# Polar metabolites in human melanoma cells (positive-ion LC-MS)

Human melanoma cells were profiled by untargeted reversed-phase LC-MS in positive ion mode. Cells with and without knockdown of SIRT5, grown under different media conditions, are pooled here. SIRT5 is a mitochondrial NAD+-dependent deacylase that removes succinyl, malonyl and glutaryl marks from lysines on metabolic enzymes.

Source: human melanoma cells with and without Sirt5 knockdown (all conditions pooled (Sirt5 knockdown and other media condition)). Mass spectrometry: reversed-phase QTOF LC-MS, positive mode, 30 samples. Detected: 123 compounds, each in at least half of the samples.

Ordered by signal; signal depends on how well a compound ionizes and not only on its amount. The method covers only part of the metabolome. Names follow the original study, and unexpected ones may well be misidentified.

{"Rank": 1, "Metabolite": "Norleucine or Leucine", "Detected in": "30/30"}
{"Rank": 2, "Metabolite": "Isoleucine", "Detected in": "30/30"}
{"Rank": 3, "Metabolite": "Tyrosine", "Detected in": "26/30"}
{"Rank": 4, "Metabolite": "Creatine", "Detected in": "29/30"}
{"Rank": 5, "Metabolite": "Glycerophosphocholine", "Detected in": "28/30"}
{"Rank": 6, "Metabolite": "Glutathione", "Detected in": "30/30"}
{"Rank": 7, "Metabolite": "Glutathione disulfide", "Detected in": "30/30"}
{"Rank": 8, "Metabolite": "Valine", "Detected in": "30/30"}
{"Rank": 9, "Metabolite": "Methionine", "Detected in": "30/30"}
{"Rank": 10, "Metabolite": "Glutamic acid", "Detected in": "28/30"}
{"Rank": 11, "Metabolite": "N-Acetylserine", "Detected in": "29/30"}
{"Rank": 12, "Metabolite": "Deoxyguanosine", "Detected in": "30/30"}
{"Rank": 13, "Metabolite": "Adenosine", "Detected in": "30/30"}
{"Rank": 14, "Metabolite": "Betaine", "Detected in": "30/30"}
{"Rank": 15, "Metabolite": "Proline", "Detected in": "26/30"}
{"Rank": 16, "Metabolite": "5-Aminovaleric acid", "Detected in": "30/30"}
{"Rank": 17, "Metabolite": "Phosphocholine", "Detected in": "24/30"}
{"Rank": 18, "Metabolite": "1-Methylxanthine", "Detected in": "30/30"}
{"Rank": 19, "Metabolite": "Pantothenic acid", "Detected in": "30/30"}
{"Rank": 20, "Metabolite": "5-Oxoproline", "Detected in": "22/30"}
{"Rank": 21, "Metabolite": "Nicotinamide", "Detected in": "27/30"}
{"Rank": 22, "Metabolite": "Acetylcarnitine", "Detected in": "29/30"}
{"Rank": 23, "Metabolite": "Pyridoxine", "Detected in": "29/30"}
{"Rank": 24, "Metabolite": "PC 16:0_18:0", "Detected in": "30/30"}
{"Rank": 25, "Metabolite": "LPC 16:0", "Detected in": "30/30"}
{"Rank": 26, "Metabolite": "Normetanephrine", "Detected in": "30/30"}
{"Rank": 27, "Metabolite": "NAD+", "Detected in": "30/30"}
{"Rank": 28, "Metabolite": "Norepinephrine", "Detected in": "29/30"}
{"Rank": 29, "Metabolite": "CAR 3:0 (tentative)", "Detected in": "30/30"}
{"Rank": 30, "Metabolite": "Fructose", "Detected in": "16/30"}
{"Rank": 31, "Metabolite": "Spermidine", "Detected in": "29/30"}
{"Rank": 32, "Metabolite": "myo-Inositol", "Detected in": "23/30"}
{"Rank": 33, "Metabolite": "Spermine", "Detected in": "28/30"}
{"Rank": 34, "Metabolite": "Glucose", "Detected in": "23/30"}
{"Rank": 35, "Metabolite": "gamma-Glutamylcysteine", "Detected in": "30/30"}
{"Rank": 36, "Metabolite": "Thiamine", "Detected in": "21/30"}
{"Rank": 37, "Metabolite": "Lysine", "Detected in": "30/30"}
{"Rank": 38, "Metabolite": "ADP", "Detected in": "30/30"}
{"Rank": 39, "Metabolite": "Phenylalanine", "Detected in": "29/30"}
{"Rank": 40, "Metabolite": "CAR 4:0 (tentative)", "Detected in": "30/30"}
{"Rank": 41, "Metabolite": "beta-Alanine", "Detected in": "21/30"}
{"Rank": 42, "Metabolite": "Sarcosine", "Detected in": "21/30"}
{"Rank": 43, "Metabolite": "Phosphocreatine", "Detected in": "27/30"}
{"Rank": 44, "Metabolite": "Allothreonine", "Detected in": "29/30"}
{"Rank": 45, "Metabolite": "Citric acid", "Detected in": "29/30"}
{"Rank": 46, "Metabolite": "1-Methylnicotinamide", "Detected in": "20/30"}
{"Rank": 47, "Metabolite": "Threonine", "Detected in": "30/30"}
{"Rank": 48, "Metabolite": "Arginine", "Detected in": "29/30"}
{"Rank": 49, "Metabolite": "N-Acetylaspartic acid", "Detected in": "28/30"}
{"Rank": 50, "Metabolite": "5'-Methylthioadenosine", "Detected in": "30/30"}
{"Rank": 51, "Metabolite": "AMP", "Detected in": "29/30"}
{"Rank": 52, "Metabolite": "Guanosine", "Detected in": "30/30"}
{"Rank": 53, "Metabolite": "CMP", "Detected in": "29/30"}
{"Rank": 54, "Metabolite": "3'-CMP", "Detected in": "29/30"}
{"Rank": 55, "Metabolite": "Guanine", "Detected in": "20/30"}
{"Rank": 56, "Metabolite": "Indole-3-acetaldehyde", "Detected in": "30/30"}
{"Rank": 57, "Metabolite": "Pipecolic acid", "Detected in": "30/30"}
{"Rank": 58, "Metabolite": "Lathosterol", "Detected in": "30/30"}
{"Rank": 59, "Metabolite": "Cholesterol", "Detected in": "30/30"}
{"Rank": 60, "Metabolite": "S-Adenosylmethionine", "Detected in": "29/30"}
{"Rank": 61, "Metabolite": "CAR 5:0 (tentative)", "Detected in": "30/30"}
{"Rank": 62, "Metabolite": "dGMP", "Detected in": "27/30"}
{"Rank": 63, "Metabolite": "Oleic acid", "Detected in": "29/30"}
{"Rank": 64, "Metabolite": "N-Acetylleucine", "Detected in": "30/30"}
{"Rank": 65, "Metabolite": "Histidine", "Detected in": "28/30"}
{"Rank": 66, "Metabolite": "N-Acetylglutamic acid", "Detected in": "21/30"}
{"Rank": 67, "Metabolite": "ADP-ribose", "Detected in": "30/30"}
{"Rank": 68, "Metabolite": "Adenine", "Detected in": "20/30"}
{"Rank": 69, "Metabolite": "Sphingosine", "Detected in": "26/30"}
{"Rank": 70, "Metabolite": "UDP-N-acetylgalactosamine", "Detected in": "30/30"}
{"Rank": 71, "Metabolite": "Ophthalmic acid", "Detected in": "22/30"}
{"Rank": 72, "Metabolite": "3-Methoxy-4-hydroxyphenylglycol", "Detected in": "21/30"}
{"Rank": 73, "Metabolite": "4-Acetamidobutanoic acid", "Detected in": "30/30"}
{"Rank": 74, "Metabolite": "Creatinine", "Detected in": "18/30"}
{"Rank": 75, "Metabolite": "Folic acid", "Detected in": "30/30"}
{"Rank": 76, "Metabolite": "Inosine", "Detected in": "25/30"}
{"Rank": 77, "Metabolite": "Aspartic acid", "Detected in": "27/30"}
{"Rank": 78, "Metabolite": "Ethylmalonic acid", "Detected in": "22/30"}
{"Rank": 79, "Metabolite": "MG 14:0", "Detected in": "29/30"}
{"Rank": 80, "Metabolite": "Serotonin", "Detected in": "29/30"}
{"Rank": 81, "Metabolite": "Cytosine", "Detected in": "27/30"}
{"Rank": 82, "Metabolite": "Xanthine", "Detected in": "24/30"}
{"Rank": 83, "Metabolite": "Azelaic acid", "Detected in": "25/30"}
{"Rank": 84, "Metabolite": "MG 18:1", "Detected in": "23/30"}
{"Rank": 85, "Metabolite": "Choline", "Detected in": "28/30"}
{"Rank": 86, "Metabolite": "Serine", "Detected in": "24/30"}
{"Rank": 87, "Metabolite": "Phosphoserine", "Detected in": "23/30"}
{"Rank": 88, "Metabolite": "N-Acetylneuraminic acid", "Detected in": "17/30"}
{"Rank": 89, "Metabolite": "GMP", "Detected in": "22/30"}
{"Rank": 90, "Metabolite": "Hippuric acid", "Detected in": "24/30"}
{"Rank": 91, "Metabolite": "Xanthosine", "Detected in": "26/30"}
{"Rank": 92, "Metabolite": "Erythritol", "Detected in": "17/30"}
{"Rank": 93, "Metabolite": "Acetylcholine", "Detected in": "20/30"}
{"Rank": 94, "Metabolite": "Maltose", "Detected in": "23/30"}
{"Rank": 95, "Metabolite": "CAR 18:1 (tentative)", "Detected in": "30/30"}
{"Rank": 96, "Metabolite": "Melibiose or Cellobiose", "Detected in": "25/30"}
{"Rank": 97, "Metabolite": "Sucrose", "Detected in": "24/30"}
{"Rank": 98, "Metabolite": "Palatinose", "Detected in": "24/30"}
{"Rank": 99, "Metabolite": "CAR 5:0;O2 (tentative)", "Detected in": "29/30"}
{"Rank": 100, "Metabolite": "N1-Acetylspermine", "Detected in": "27/30"}
{"Rank": 101, "Metabolite": "UDP-N-acetylglucosamine", "Detected in": "17/30"}
{"Rank": 102, "Metabolite": "Pyridoxal 5'-phosphate", "Detected in": "29/30"}
{"Rank": 103, "Metabolite": "Lactose", "Detected in": "22/30"}
{"Rank": 104, "Metabolite": "1-Methylhistidine", "Detected in": "30/30"}
{"Rank": 105, "Metabolite": "S-Adenosylhomocysteine", "Detected in": "30/30"}
{"Rank": 106, "Metabolite": "CAR 16:0", "Detected in": "30/30"}
{"Rank": 107, "Metabolite": "Kynurenine", "Detected in": "18/30"}
{"Rank": 108, "Metabolite": "CAR 18:0 (tentative)", "Detected in": "28/30"}
{"Rank": 109, "Metabolite": "Riboflavin", "Detected in": "30/30"}
{"Rank": 110, "Metabolite": "N-Acetylmethionine", "Detected in": "22/30"}
{"Rank": 111, "Metabolite": "Suberic acid", "Detected in": "27/30"}
{"Rank": 112, "Metabolite": "3-Aminoisobutyric acid", "Detected in": "16/30"}
{"Rank": 113, "Metabolite": "Sphinganine", "Detected in": "24/30"}
{"Rank": 114, "Metabolite": "1-Methyladenosine", "Detected in": "26/30"}
{"Rank": 115, "Metabolite": "Lumichrome", "Detected in": "20/30"}
{"Rank": 116, "Metabolite": "Galactosamine or Mannosamine", "Detected in": "21/30"}
{"Rank": 117, "Metabolite": "Ornithine", "Detected in": "28/30"}
{"Rank": 118, "Metabolite": "Taurine", "Detected in": "15/30"}
{"Rank": 119, "Metabolite": "CAR 14:0 (tentative)", "Detected in": "28/30"}
{"Rank": 120, "Metabolite": "5-Hydroxylysine", "Detected in": "24/30"}
{"Rank": 121, "Metabolite": "CDP-choline", "Detected in": "16/30"}
{"Rank": 122, "Metabolite": "FAD", "Detected in": "16/30"}
{"Rank": 123, "Metabolite": "CAR 16:1 (tentative)", "Detected in": "16/30"}

Branched-chain amino acids, tyrosine, creatine, glycerophosphocholine and glutathione dominate, a typical profile for cultured cells, whose medium supplies high levels of essential amino acids. Short-chain acylcarnitines and NAD+ are also detected, reflecting mitochondrial acyl-CoA handling from fatty acid and branched-chain amino acid breakdown, which is relevant to sirtuin biology.